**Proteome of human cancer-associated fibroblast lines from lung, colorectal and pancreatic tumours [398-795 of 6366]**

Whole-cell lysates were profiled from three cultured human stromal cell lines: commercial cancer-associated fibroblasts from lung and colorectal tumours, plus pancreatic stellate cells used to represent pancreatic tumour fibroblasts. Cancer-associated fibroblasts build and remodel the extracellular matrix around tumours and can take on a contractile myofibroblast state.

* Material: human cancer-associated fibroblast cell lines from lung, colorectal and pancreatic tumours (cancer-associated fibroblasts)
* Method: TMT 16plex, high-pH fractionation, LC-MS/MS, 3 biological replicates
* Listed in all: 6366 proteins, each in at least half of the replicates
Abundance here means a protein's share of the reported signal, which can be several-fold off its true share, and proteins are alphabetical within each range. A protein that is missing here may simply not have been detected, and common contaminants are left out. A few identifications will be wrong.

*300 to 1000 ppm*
AACS (Acetoacetyl-CoA synthetase); AAK1 (AP2-associated protein kinase 1); ABCC1 (Multidrug resistance-associated protein 1); ABCE1 (ATP-binding cassette sub-family E member 1); ABCF2 (ATP-binding cassette sub-family F member 2); ACAA2 (3-ketoacyl-CoA thiolase, mitochondrial); ACACA (Acetyl-CoA carboxylase 1); ACO2 (Aconitate hydratase, mitochondrial); ACOT9 (Acyl-coenzyme A thioesterase 9, mitochondrial); ADAR (Double-stranded RNA-specific adenosine deaminase); AHCY (Adenosylhomocysteinase); AK2 (Adenylate kinase 2, mitochondrial); AK3 (GTP:AMP phosphotransferase AK3, mitochondrial); AKAP9 (A-kinase anchor protein 9).
AKR1A1 (Aldo-keto reductase family 1 member A1); AKR1B1 (Aldo-keto reductase family 1 member B1); ALCAM (CD166 antigen); ALDH2 (Aldehyde dehydrogenase, mitochondrial); ANXA11 (Annexin A11); AP1B1 (AP-1 complex subunit beta-1); AP1G1 (AP-1 complex subunit gamma-1); AP2A2 (AP-2 complex subunit alpha-2); AP2M1 (AP-2 complex subunit mu); AP3D1 (AP-3 complex subunit delta-1); ARHGAP1 (Rho GTPase-activating protein 1); ARHGAP17 (Rho GTPase-activating protein 17); ARPC3 (Actin-related protein 2/3 complex subunit 3); ASCC3 (Activating signal cointegrator 1 complex subunit 3).
ATIC (Bifunctional purine biosynthesis protein ATIC); ATP5PD (ATP synthase peripheral stalk subunit d, mitochondrial); ATP6V1A (V-type proton ATPase catalytic subunit A); ATP6V1B2 (V-type proton ATPase subunit B, brain isoform); BAG3 (BAG family molecular chaperone regulator 3); BASP1 (Brain acid soluble protein 1); BCAP31 (B-cell receptor-associated protein 31); BZW1 (eIF5-mimic protein 2); CACNA2D1 (Voltage-dependent calcium channel subunit alpha-2/delta-1); CACYBP (Calcyclin-binding protein); CAMK2D (Calcium/calmodulin-dependent protein kinase type II subunit delta); CAPN1 (Calpain-1 catalytic subunit); CAPNS1 (Calpain small subunit 1); CAPRIN1 (Caprin-1).
CBR1 (Carbonyl reductase [NADPH] 1); CDC37 (Hsp90 co-chaperone Cdc37); CEP170 (Centrosomal protein of 170 kDa); CFL2 (Cofilin-2); CLIP1 (CAP-Gly domain-containing linker protein 1); CMPK1 (UMP-CMP kinase); CNDP2 (Cytosolic non-specific dipeptidase); CNOT1 (CCR4-NOT transcription complex subunit 1); COL14A1 (Collagen alpha-1(XIV) chain); COPE (Coatomer subunit epsilon); COPS2 (COP9 signalosome complex subunit 2); COPS4 (COP9 signalosome complex subunit 4); CORO1B (Coronin-1B); COX5B (Cytochrome c oxidase subunit 5B, mitochondrial).
CRYAB (Alpha-crystallin B chain); CSDE1 (Cold shock domain-containing protein E1); CSE1L (Exportin-2); CSK (Tyrosine-protein kinase CSK); CTHRC1 (Collagen triple helix repeat-containing protein 1); CTSC (Dipeptidyl peptidase 1); CTSD (Cathepsin D); CUL3 (Cullin-3); CUTA (Protein CutA); CYCS (Cytochrome c); CYFIP1 (Cytoplasmic FMR1-interacting protein 1); DAB2 (Disabled homolog 2); DARS1 (Aspartate--tRNA ligase, cytoplasmic); DBNL (Drebrin-like protein).
DDX17 (Probable ATP-dependent RNA helicase DDX17); DDX21 (Nucleolar RNA helicase 2); DDX5 (Probable ATP-dependent RNA helicase DDX5); DHX15 (ATP-dependent RNA helicase DHX15); DHX30 (ATP-dependent RNA helicase DHX30); DIAPH1 (Protein diaphanous homolog 1); DLD (Dihydrolipoyl dehydrogenase, mitochondrial); DLST (Dihydrolipoyllysine-residue succinyltransferase component of 2-oxoglutarate dehydrogenase complex, mitochondrial); DNAJA2 (DnaJ homolog subfamily A member 2); DNAJB11 (DnaJ homolog subfamily B member 11); DNM1L (Dynamin-1-like protein); DOCK7 (Dedicator of cytokinesis protein 7); DPP3 (Dipeptidyl peptidase 3); DSP (Desmoplakin).
ECHS1 (Enoyl-CoA hydratase, mitochondrial); ECI2 (Enoyl-CoA delta isomerase 2); EEF1D (Elongation factor 1-delta); EIF3CL (Eukaryotic translation initiation factor 3 subunit C-like protein); EIF3E (Eukaryotic translation initiation factor 3 subunit E); EIF3H (Eukaryotic translation initiation factor 3 subunit H); EIF3L (Eukaryotic translation initiation factor 3 subunit L); EIF5 (Eukaryotic translation initiation factor 5); EML4 (Echinoderm microtubule-associated protein-like 4); ENSEMBL:ENSBTAP00000007350 ((Bos taurus) similar to Complement C4-A precursor); ERC1 (ELKS/Rab6-interacting/CAST family member 1); ERP29 (Endoplasmic reticulum resident protein 29); ESYT2 (Extended synaptotagmin-2); ETFA (Electron transfer flavoprotein subunit alpha, mitochondrial).
ETFB (Electron transfer flavoprotein subunit beta); EXOC1 (Exocyst complex component 1); EXOSC10 (Exosome complex component 10); EZR (Ezrin); F3 (Tissue factor); FAM114A1 (Protein NOXP20); FARP1 (FERM, ARHGEF and pleckstrin domain-containing protein 1); FDXR (NADPH:adrenodoxin oxidoreductase, mitochondrial); FH (Fumarate hydratase, mitochondrial); G3BP1 (Ras GTPase-activating protein-binding protein 1); GALNT2 (Polypeptide N-acetylgalactosaminyltransferase 2); GART (Trifunctional purine biosynthetic protein adenosine-3); GDI1 (Rab GDP dissociation inhibitor alpha); GET3 (ATPase GET3).
GFPT1 (Glutamine--fructose-6-phosphate aminotransferase [isomerizing] 1); GFPT2 (Glutamine--fructose-6-phosphate aminotransferase [isomerizing] 2); GLB1 (Beta-galactosidase); GLO1 (Lactoylglutathione lyase); GLRX3 (Glutaredoxin-3); GLS (Glutaminase kidney isoform, mitochondrial); GMPS (GMP synthase [glutamine-hydrolyzing]); GNS (N-acetylglucosamine-6-sulfatase); GOLGA2 (Golgin subfamily A member 2); GPX8 (Probable glutathione peroxidase 8); GRB2 (Growth factor receptor-bound protein 2); GSN (Gelsolin); GTF2I (General transcription factor II-I); GYS1 (Glycogen [starch] synthase, muscle).
H4C1 (Histone H4); HARS1 (Histidine--tRNA ligase, cytoplasmic); HCFC1 (Host cell factor 1); HEATR1 (HEAT repeat-containing protein 1); HECTD1 (E3 ubiquitin-protein ligase HECTD1); HERC4 (Probable E3 ubiquitin-protein ligase HERC4); HK2 (Hexokinase-2); HMGB1 (High mobility group protein B1); HNRNPA3 (Heterogeneous nuclear ribonucleoprotein A3); HNRNPC (Heterogeneous nuclear ribonucleoproteins C1/C2); HNRNPF (Heterogeneous nuclear ribonucleoprotein F); HNRNPH2 (Heterogeneous nuclear ribonucleoprotein H2); HNRNPL (Heterogeneous nuclear ribonucleoprotein L); HNRNPUL2 (Heterogeneous nuclear ribonucleoprotein U-like protein 2).
HP1BP3 (Heterochromatin protein 1-binding protein 3); HSPE1 (10 kDa heat shock protein, mitochondrial); HSPG2 (Basement membrane-specific heparan sulfate proteoglycan core protein); IARS2 (Isoleucine--tRNA ligase, mitochondrial); IDE (Insulin-degrading enzyme); IDH1 (Isocitrate dehydrogenase [NADP] cytoplasmic); IDH2 (Isocitrate dehydrogenase [NADP], mitochondrial); IGF2BP2 (Insulin-like growth factor 2 mRNA-binding protein 2); IKBIP (Inhibitor of nuclear factor kappa-B kinase-interacting protein); IL1B (Interleukin-1 beta); ILF2 (Interleukin enhancer-binding factor 2); IMPDH2 (Inosine-5'-monophosphate dehydrogenase 2); INF2 (Inverted formin-2); KARS1 (Lysine--tRNA ligase).
KLC1 (Kinesin light chain 1); LARP1 (La-related protein 1); LETM1 (Mitochondrial proton/calcium exchanger protein); LGALS3 (Galectin-3); LMAN1 (Protein ERGIC-53); LMAN2 (Vesicular integral-membrane protein VIP36); LMCD1 (LIM and cysteine-rich domains protein 1); LONP1 (Lon protease homolog, mitochondrial); LRRC47 (Leucine-rich repeat-containing protein 47); LTA4H (Leukotriene A-4 hydrolase); LUZP1 (Leucine zipper protein 1); MAGED2 (Melanoma-associated antigen D2); MAPRE1 (Microtubule-associated protein RP/EB family member 1); MARS1 (Methionine--tRNA ligase, cytoplasmic).
MAT2A (S-adenosylmethionine synthase isoform type-2); MCAM (Cell surface glycoprotein MUC18); MDH1 (Malate dehydrogenase, cytoplasmic); MEAK7 (MTOR-associated protein MEAK7); MGLL (Monoglyceride lipase); MKI67 (Proliferation marker protein Ki-67); MPRIP (Myosin phosphatase Rho-interacting protein); MPST (3-mercaptopyruvate sulfurtransferase); MTHFD1L (Monofunctional C1-tetrahydrofolate synthase, mitochondrial); MYBBP1A (Myb-binding protein 1A); MYO18A (Unconventional myosin-XVIIIa); MYO6 (Unconventional myosin-VI); MYO9B (Unconventional myosin-IXb); NAGK (N-acetyl-D-glucosamine kinase).
NAMPT (Nicotinamide phosphoribosyltransferase); NANS (N-acetylneuraminate-9-phosphate synthase); NAP1L1 (Nucleosome assembly protein 1-like 1); NAT10 (RNA cytidine acetyltransferase); NCAPD2 (Condensin complex subunit 1); NCKAP1 (Nck-associated protein 1); NDUFS1 (NADH-ubiquinone oxidoreductase 75 kDa subunit, mitochondrial); NF2 (Merlin); NOP56 (Nucleolar protein 56); NPLOC4 (Nuclear protein localization protein 4 homolog); NQO1 (NAD(P)H dehydrogenase [quinone] 1); NRDC (Nardilysin); NSUN2 (RNA cytosine C(5)-methyltransferase NSUN2); NUDC (Nuclear migration protein nudC).
NUP133 (Nuclear pore complex protein Nup133); NUP205 (Nuclear pore complex protein Nup205); NUP93 (Nuclear pore complex protein Nup93); NUP98 (Nuclear pore complex protein Nup98-Nup96); OAT (Ornithine aminotransferase, mitochondrial); OGA (Protein O-GlcNAcase); OLA1 (Obg-like ATPase 1); OPA1 (Dynamin-like GTPase OPA1, mitochondrial); OXCT1 (Succinyl-CoA:3-ketoacid coenzyme A transferase 1, mitochondrial); OXSR1 (Serine/threonine-protein kinase OSR1); PABPC4 (Polyadenylate-binding protein 4); PACSIN2 (Protein kinase C and casein kinase substrate in neurons protein 2); PAFAH1B1 (Platelet-activating factor acetylhydrolase IB subunit beta); PAICS (Bifunctional phosphoribosylaminoimidazole carboxylase/phosphoribosylaminoimidazole succinocarboxamide synthetase).
PALM2AKAP2 (PALM2-AKAP2 fusion protein); PARP1 (Poly [ADP-ribose] polymerase 1); PCBP1 (Poly(rC)-binding protein 1); PCK2 (Phosphoenolpyruvate carboxykinase [GTP], mitochondrial); PCMT1 (Protein-L-isoaspartate(D-aspartate) O-methyltransferase); PCNA (Proliferating cell nuclear antigen); PCYOX1 (Prenylcysteine oxidase 1); PDCD11 (Protein RRP5 homolog); PDGFRB (Platelet-derived growth factor receptor beta); PDHB (Pyruvate dehydrogenase E1 component subunit beta, mitochondrial); PDLIM4 (PDZ and LIM domain protein 4); PEBP1 (Phosphatidylethanolamine-binding protein 1); PFKL (ATP-dependent 6-phosphofructokinase, liver type); PGM1 (Phosphoglucomutase-1).
PHB2 (Prohibitin-2); PHLDB1 (Pleckstrin homology-like domain family B member 1); PICALM (Phosphatidylinositol-binding clathrin assembly protein); PITRM1 (Presequence protease, mitochondrial); PMPCA (Mitochondrial-processing peptidase subunit alpha); POLR2A (DNA-directed RNA polymerase II subunit RPB1); PPA1 (Inorganic pyrophosphatase); PPIC (Peptidyl-prolyl cis-trans isomerase C); PPP1R12A (Protein phosphatase 1 regulatory subunit 12A); PRDX2 (Peroxiredoxin-2); PRDX5 (Peroxiredoxin-5, mitochondrial); PREP (Prolyl endopeptidase); PRKAR2A (cAMP-dependent protein kinase type II-alpha regulatory subunit); PRPF40A (Pre-mRNA-processing factor 40 homolog A).
PRRC2C (Protein PRRC2C); PSMA1 (Proteasome subunit alpha type-1); PSMA3 (Proteasome subunit alpha type-3); PSMA4 (Proteasome subunit alpha type-4); PSMA6 (Proteasome subunit alpha type-6); PSMC6 (26S proteasome regulatory subunit 10B); PSMD13 (26S proteasome non-ATPase regulatory subunit 13); PSMD14 (26S proteasome non-ATPase regulatory subunit 14); PSME1 (Proteasome activator complex subunit 1); PTBP1 (Polypyrimidine tract-binding protein 1); PUF60 (Poly(U)-binding-splicing factor PUF60); PUM3 (Pumilio homolog 3); QARS1 (Glutamine--tRNA ligase); RAB7A (Ras-related protein Rab-7a).
RABEP1 (Rab GTPase-binding effector protein 1); RAD50 (DNA repair protein RAD50); RAN (GTP-binding nuclear protein Ran); RANBP2 (E3 SUMO-protein ligase RanBP2); RASA1 (Ras GTPase-activating protein 1); RBPMS (RNA-binding protein with multiple splicing); RDX (Radixin); RFTN1 (Raftlin); RNF213 (E3 ubiquitin-protein ligase RNF213); RNPEP (Aminopeptidase B); RO60 (RNA-binding protein RO60); RPL10 (Large ribosomal subunit protein uL16); RPL11 (Large ribosomal subunit protein uL5); RPL12 (Large ribosomal subunit protein uL11).
RPL13A (Large ribosomal subunit protein uL13); RPL14 (Large ribosomal subunit protein eL14); RPL18A (Large ribosomal subunit protein eL20); RPL23 (Large ribosomal subunit protein uL14); RPL28 (Large ribosomal subunit protein eL28); RPL34 (Large ribosomal subunit protein eL34); RPL9 (Large ribosomal subunit protein uL6); RPN2 (Dolichyl-diphosphooligosaccharide--protein glycosyltransferase subunit 2); RPS11 (Small ribosomal subunit protein uS17); RPS12 (Small ribosomal subunit protein eS12); RPS18 (Small ribosomal subunit protein uS13); RPS23 (Small ribosomal subunit protein uS12); RPS6 (Small ribosomal subunit protein eS6); RPS9 (Small ribosomal subunit protein uS4).
RRM1 (Ribonucleoside-diphosphate reductase large subunit); RUVBL1 (RuvB-like 1); S100A10 (Protein S100-A10); S100A11 (Protein S100-A11); SARS1 (Serine--tRNA ligase, cytoplasmic); SCFD1 (Sec1 family domain-containing protein 1); SDF4 (45 kDa calcium-binding protein); SEC11A (Signal peptidase complex catalytic subunit SEC11A); SEC22B (Vesicle-trafficking protein SEC22b); SEC63 (Translocation protein SEC63 homolog); SERPINB6 (Serpin B6); SF3A1 (Splicing factor 3A subunit 1); SF3B1 (Splicing factor 3B subunit 1); SF3B2 (Splicing factor 3B subunit 2).
SF3B3 (Splicing factor 3B subunit 3); SH3GL1 (Endophilin-A2); SKIC2 (Superkiller complex protein 2); SKIC3 (Superkiller complex protein 3); SLC16A3 (Monocarboxylate transporter 4); SLC25A3 (Solute carrier family 25 member 3); SLC3A2 (Amino acid transporter heavy chain SLC3A2); SMC1A (Structural maintenance of chromosomes protein 1A); SMC2 (Structural maintenance of chromosomes protein 2); SMC3 (Structural maintenance of chromosomes protein 3); SMCHD1 (Structural maintenance of chromosomes flexible hinge domain-containing protein 1); SMS (Spermine synthase); SNX1 (Sorting nexin-1); SNX6 (Sorting nexin-6).
SOD1 (Superoxide dismutase [Cu-Zn]); SOD2 (Superoxide dismutase [Mn], mitochondrial); SON (Protein SON); SPRYD3 (SPRY domain-containing protein 3); SRPRB (Signal recognition particle receptor subunit beta); SRRT (Serrate RNA effector molecule homolog); SRSF1 (Serine/arginine-rich splicing factor 1); SSR1 (Translocon-associated protein subunit alpha); ST13 (Hsc70-interacting protein); STAT6 (Signal transducer and activator of transcription 6); STMN1 (Stathmin); STOM (Stomatin); SUCLG2 (Succinate--CoA ligase [GDP-forming] subunit beta, mitochondrial); SUN2 (SUN domain-containing protein 2).
SWAP70 (Switch-associated protein 70); SYNE1 (Nesprin-1); THY1 (Thy-1 membrane glycoprotein); TJP2 (Tight junction protein 2); TMED10 (Transmembrane emp24 domain-containing protein 10); TMEM214 (Transmembrane protein 214); TMEM43 (Transmembrane protein 43); TMOD3 (Tropomodulin-3); TMX3 (Protein disulfide-isomerase TMX3); TNKS1BP1 (182 kDa tankyrase-1-binding protein); TNPO1 (Transportin-1); TNS1 (Tensin-1); TNS3 (Tensin-3); TOMM40 (Mitochondrial import receptor subunit TOM40 homolog).
TPT1 (Translationally-controlled tumor protein); TRIO (Triple functional domain protein); TRIP11 (Thyroid receptor-interacting protein 11); TRIP12 (E3 ubiquitin-protein ligase TRIP12); TRPV2 (Transient receptor potential cation channel subfamily V member 2); TUFM (Elongation factor Tu, mitochondrial); UBA6 (Ubiquitin-like modifier-activating enzyme 6); UBAP2L (Ubiquitin-associated protein 2-like); UFL1 (E3 UFM1-protein ligase 1); UNC45A (Protein unc-45 homolog A); UPF1 (Regulator of nonsense transcripts 1); USP14 (Ubiquitin carboxyl-terminal hydrolase 14); USP15 (Ubiquitin carboxyl-terminal hydrolase 15); USP5 (Ubiquitin carboxyl-terminal hydrolase 5).
USP7 (Ubiquitin carboxyl-terminal hydrolase 7); VAPA (Vesicle-associated membrane protein-associated protein A); VPS35 (Vacuolar protein sorting-associated protein 35); XPNPEP1 (Xaa-Pro aminopeptidase 1); XPO1 (Exportin-1); YWHAH (14-3-3 protein eta).

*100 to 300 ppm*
AIMP1 (Aminoacyl tRNA synthase complex-interacting multifunctional protein 1); ATP13A1 (Endoplasmic reticulum transmembrane helix translocase); BAG2 (BAG family molecular chaperone regulator 2); EIF2AK2 (Interferon-induced, double-stranded RNA-activated protein kinase); FBLIM1 (Filamin-binding LIM protein 1); FLOT2 (Flotillin-2); GAK (Cyclin-G-associated kinase); HINT1 (Adenosine 5'-monophosphoramidase HINT1); HMOX2 (Heme oxygenase 2); KHSRP (Far upstream element-binding protein 2).
LIMS1 (LIM and senescent cell antigen-like-containing domain protein 1); MIA3 (Transport and Golgi organization protein 1 homolog); MRPL12 (Large ribosomal subunit protein bL12m); MYO1E (Unconventional myosin-Ie); OGDH (2-oxoglutarate dehydrogenase complex component E1); PA2G4 (Proliferation-associated protein 2G4); PAK2 (Serine/threonine-protein kinase PAK 2); PGRMC2 (Membrane-associated progesterone receptor component 2); PLXNB2 (Plexin-B2); POSTN (Periostin).
PPP2R5D (Serine/threonine-protein phosphatase 2A 56 kDa regulatory subunit delta isoform); PRMT1 (Protein arginine N-methyltransferase 1); PSMA2 (Proteasome subunit alpha type-2); PSMD5 (26S proteasome non-ATPase regulatory subunit 5); RAB11FIP5 (Rab11 family-interacting protein 5); RPL24 (Large ribosomal subunit protein eL24); RPL26 (Large ribosomal subunit protein uL24); RPS20 (Small ribosomal subunit protein uS10); RPS25 (Small ribosomal subunit protein eS25); RPS4X (Small ribosomal subunit protein eS4, X isoform).
S100A16 (Protein S100-A16); SEC23IP (SEC23-interacting protein); SMC4 (Structural maintenance of chromosomes protein 4); SPECC1L (Cytospin-A); STOML2 (Stomatin-like protein 2, mitochondrial); STT3A (Dolichyl-diphosphooligosaccharide--protein glycosyltransferase subunit STT3A); STX12 (Syntaxin-12); TOMM70 (Mitochondrial import receptor subunit TOM70); TRIOBP (TRIO and F-actin-binding protein); TWF2 (Twinfilin-2).
UQCRC2 (Cytochrome b-c1 complex subunit 2, mitochondrial); VBP1 (Prefoldin subunit 3).